**COL5A2 (Collagen type V alpha 2 chain) in Bos taurus**

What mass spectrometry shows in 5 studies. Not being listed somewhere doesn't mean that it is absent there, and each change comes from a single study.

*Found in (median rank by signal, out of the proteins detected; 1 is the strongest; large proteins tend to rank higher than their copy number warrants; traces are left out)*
• foodcrust | no. 33 of 230 (1 study)
• granulosa cells | no. 610 of 4100 (1 study)
• rumen epithelium | no. 1200 of 3000 (1 study)

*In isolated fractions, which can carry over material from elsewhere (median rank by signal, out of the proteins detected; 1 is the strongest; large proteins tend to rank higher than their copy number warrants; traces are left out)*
• bone, guanidine HCl extract | no. 7 of 620 (1 study)
• bone, hydroxylamine extract of residue | no. 15 of 290 (1 study)
• bone, hydroxylamine extract | no. 20 of 410 (1 study)
• ovarian cortex, decellularized extracellular matrix | no. 45 of 1900 (1 study)
• oviduct, decellularized extracellular matrix | no. 65 of 2500 (1 study)
• endometrium, decellularized extracellular matrix | no. 62 of 1900 (1 study)
• ovarian medulla, decellularized extracellular matrix | no. 67 of 2200 (1 study)